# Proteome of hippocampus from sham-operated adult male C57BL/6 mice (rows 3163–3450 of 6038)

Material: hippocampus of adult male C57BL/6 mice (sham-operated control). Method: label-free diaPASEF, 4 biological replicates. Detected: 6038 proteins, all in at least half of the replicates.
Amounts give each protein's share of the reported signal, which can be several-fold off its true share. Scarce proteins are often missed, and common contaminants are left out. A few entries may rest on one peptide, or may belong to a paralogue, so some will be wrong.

rank	symbol	amount (ppm)	detected in
3163	Sephs1	36	4/4
3164	Sgsm1	36	4/4
3165	Plcg1	36	4/4
3166	Txndc12	36	4/4
3167	Fcsk	36	4/4
3168	Nudt14	36	4/4
3169	Hmgcl	36	4/4
3170	Ccdc22	36	4/4
3171	Snf8	36	4/4
3172	Pik3c3	36	4/4
3173	Snrpb2	36	4/4
3174	Sdcbp	36	4/4
3175	Tmco1	36	4/4
3176	Nat14	36	4/4
3177	Eml1	36	4/4
3178	Eftud2	36	4/4
3179	Sec11a	36	4/4
3180	Gnpda2	36	4/4
3181	Napepld	36	4/4
3182	Plppr1	36	4/4
3183	Cacnb3	36	4/4
3184	Rabgap1l	36	4/4
3185	Ctsa	36	4/4
3186	Tdrkh	36	4/4
3187	Abl2	36	4/4
3188	Dnajc3	36	4/4
3189	Kcnj10	36	4/4
3190	Sec11c	36	4/4
3191	Nit1	36	4/4
3192	Galnt16	36	4/4
3193	Cad	36	4/4
3194	Ipo4	36	4/4
3195	G3bp1	36	4/4
3196	Umps	36	4/4
3197	Ica1	36	4/4
3198	Rwdd1	36	4/4
3199	Rilpl1	36	4/4
3200	RtcA	36	4/4
3201	Safb2	36	4/4
3202	Sphk2	36	4/4
3203	Srp9	36	4/4
3204	Pnpla8	36	4/4
3205	Usp8	36	4/4
3206	Lrfn1	36	4/4
3207	Cfap418	36	4/4
3208	Wdr91	35	4/4
3209	Tdrp	35	4/4
3210	Atpaf1	35	4/4
3211	Ptpmt1	35	4/4
3212	Kifap3	35	4/4
3213	Prph	35	4/4
3214	Aqp1	35	4/4
3215	Kcnj6	35	4/4
3216	Apod	35	4/4
3217	Arih1	35	4/4
3218	Cluh	35	4/4
3219	Ylpm1	35	4/4
3220	Ca14	35	4/4
3221	Strip2	35	3/4
3222	Dtx3	35	4/4
3223	Cfap69	35	4/4
3224	Nudcd1	35	4/4
3225	Tkfc	35	4/4
3226	Papss1	35	4/4
3227	Btf3	35	4/4
3228	Tsfm	35	4/4
3229	Ncoa5	35	4/4
3230	Adcy1	35	4/4
3231	Q8WUR0	35	4/4
3232	Slc9a1	35	4/4
3233	Bnip3l	35	4/4
3234	Pum1	35	4/4
3235	Pam	35	4/4
3236	Xpo4	35	4/4
3237	Ache	35	4/4
3238	Eif3k	35	4/4
3239	Hm13	35	4/4
3240	Rexo2	35	4/4
3241	Cdc23	35	4/4
3242	Ppp4r4	35	4/4
3243	Josd2	35	4/4
3244	Fads2	35	4/4
3245	Dennd10	35	4/4
3246	Cisd2	35	4/4
3247	Surf4	35	4/4
3248	Synrg	35	4/4
3249	Cyth1	35	4/4
3250	Plbd2	35	4/4
3251	Commd5	35	4/4
3252	Tubg2	35	4/4
3253	Ptrhd1	35	4/4
3254	Spryd4	35	4/4
3255	Sart3	35	4/4
3256	Eif2s3x	35	4/4
3257	Chm	35	4/4
3258	Gmds	35	4/4
3259	Ptprg	35	4/4
3260	Rap1gap	35	4/4
3261	Letmd1	34	4/4
3262	Ubap2l	34	4/4
3263	Cd63	34	4/4
3264	Cemip2	34	4/4
3265	Hsdl2	34	4/4
3266	Ranbp6	34	4/4
3267	Irgm1	34	4/4
3268	Camlg	34	4/4
3269	Fam171b	34	4/4
3270	Khdrbs3	34	4/4
3271	Rasgrp1	34	4/4
3272	Pdp1	34	4/4
3273	Galk2	34	4/4
3274	Carm1	34	4/4
3275	Ildr2	34	4/4
3276	Meak7	34	4/4
3277	Dip2b	34	4/4
3278	C2cd5	34	4/4
3279	Elfn1	34	4/4
3280	Hpx	34	4/4
3281	Pmm2	34	4/4
3282	Lrfn5	34	4/4
3283	Arhgef12	34	4/4
3284	Slc2a13	34	4/4
3285	Chn1	34	4/4
3286	Bnip1	34	4/4
3287	Kyat3	34	4/4
3288	Luc7l2	34	4/4
3289	Lrrfip1	34	4/4
3290	Apbb1	34	4/4
3291	Ttyh3	34	4/4
3292	Usp54	34	4/4
3293	Dzip3	34	4/4
3294	Pam16	34	4/4
3295	Cacnb2	34	4/4
3296	Jagn1	34	4/4
3297	Csad	33	4/4
3298	Maip1	33	4/4
3299	Pde4d	33	4/4
3300	Ubr1	33	4/4
3301	Setd3	33	4/4
3302	Clcn6	33	4/4
3303	Naga	33	4/4
3304	Psmg2	33	4/4
3305	Chid1	33	4/4
3306	Ralgapa1	33	4/4
3307	Lims1	33	4/4
3308	Txndc5	33	4/4
3309	Trim32	33	4/4
3310	Gsdme	33	4/4
3311	Eif2a	33	4/4
3312	Ift22	33	4/4
3313	Usp4	33	4/4
3314	Dst	33	4/4
3315	Chtop	33	4/4
3316	Habp4	33	4/4
3317	Akap12	33	4/4
3318	Gtpbp1	33	4/4
3319	Nck1	33	4/4
3320	Pptc7	33	4/4
3321	Efnb3	33	4/4
3322	Gga3	33	4/4
3323	Znf428	33	4/4
3324	Ahsg	33	4/4
3325	Carhsp1	33	4/4
3326	Inpp5f	33	4/4
3327	Washc5	33	4/4
3328	Snx15	33	4/4
3329	Coro6	33	4/4
3330	Agfg2	33	4/4
3331	Srp14	33	4/4
3332	Dap3	33	4/4
3333	Cmc1	33	4/4
3334	Arxes1/Arxes2	33	4/4
3335	Plekhb1	33	4/4
3336	Q3UE31	33	4/4
3337	Mlycd	33	4/4
3338	Chkb	33	4/4
3339	Sorl1	33	4/4
3340	Gde1	33	4/4
3341	Bckdk	33	4/4
3342	Snapin	33	4/4
3343	Tmem47	33	4/4
3344	Hddc2	33	4/4
3345	Mrps9	33	4/4
3346	Pcdhga4	33	4/4
3347	Lpcat4	33	4/4
3348	Mrpl44	33	4/4
3349	Gspt2	33	4/4
3350	Erg28	33	4/4
3351	Slc27a1	33	4/4
3352	Clstn1	33	4/4
3353	Gyg1	32	4/4
3354	Wnk2	32	4/4
3355	Lyplal1	32	4/4
3356	Gpsm1	32	4/4
3357	Tmod1	32	4/4
3358	Plgrkt	32	4/4
3359	Q9D9H8	32	4/4
3360	Htra1	32	4/4
3361	Nqo1	32	4/4
3362	Spryd7	32	4/4
3363	Mug1	32	4/4
3364	Dus3l	32	4/4
3365	Kdm1a	32	4/4
3366	Parp1	32	4/4
3367	Lhpp	32	4/4
3368	Pnck	32	4/4
3369	Bcap29	32	4/4
3370	Ocln	32	3/4
3371	Gid8	32	4/4
3372	Rasa3	32	4/4
3373	Sidt1	32	4/4
3374	Yme1l1	32	4/4
3375	Cav1	32	4/4
3376	Atp13a1	32	4/4
3377	Gdpgp1	32	4/4
3378	Ago2	32	4/4
3379	Prpsap1	32	4/4
3380	Ube2h	32	4/4
3381	Ythdf3	32	4/4
3382	Rasgrf2	32	4/4
3383	Ctbp2	32	4/4
3384	Mast1	32	4/4
3385	Tmem258	32	4/4
3386	Atp6ap2	32	4/4
3387	Bmerb1	32	4/4
3388	Ccdc47	32	4/4
3389	Hnrnpul1	32	4/4
3390	Pitrm1	32	4/4
3391	Kcnk2	32	4/4
3392	Mrpl21	32	4/4
3393	Plb1	32	4/4
3394	Efnb2	32	4/4
3395	Lamp1	32	4/4
3396	Cbx5	32	4/4
3397	Pgpep1	32	4/4
3398	Dhx36	32	4/4
3399	Prkaa2	32	4/4
3400	Ssr3	32	4/4
3401	Aplp2	32	4/4
3402	Ctps1	32	4/4
3403	Trhde	32	4/4
3404	Mfsd4a	32	4/4
3405	Gys1	32	4/4
3406	Mlc1	32	4/4
3407	Tbcd	32	4/4
3408	Adora1	32	4/4
3409	Diaph2	32	4/4
3410	Vkorc1l1	32	4/4
3411	Ankfy1	32	4/4
3412	Slmap	32	4/4
3413	Prickle2	31	4/4
3414	Ccdc92	31	4/4
3415	Daam2	31	4/4
3416	Rnf11	31	4/4
3417	Cpne2	31	4/4
3418	Phkb	31	4/4
3419	Arhgef6	31	4/4
3420	Rtn4r	31	4/4
3421	Mrpl37	31	4/4
3422	Ube4b	31	4/4
3423	Cacna1b	31	4/4
3424	Cdh11	31	4/4
3425	Arpp21	31	4/4
3426	Pomgnt2	31	4/4
3427	Tusc3	31	4/4
3428	Stt3b	31	4/4
3429	Mrpl19	31	4/4
3430	Akt3	31	4/4
3431	Ero1a	31	4/4
3432	Esyt2	31	4/4
3433	Vipas39	31	4/4
3434	Snw1	31	4/4
3435	Stk32c	31	4/4
3436	Tgm2	31	4/4
3437	Plekhg5	31	4/4
3438	Lsm5	31	4/4
3439	Fga	31	4/4
3440	Iglon5	31	4/4
3441	Elmod1	31	4/4
3442	Pgs1	31	4/4
3443	Slco3a1	31	4/4
3444	Oxsm	31	4/4
3445	Ppp1r12c	31	4/4
3446	C1ql3	31	4/4
3447	Birc6	31	4/4
3448	Cuedc2	31	4/4
3449	Gmppa	31	4/4
3450	Clcn3	31	4/4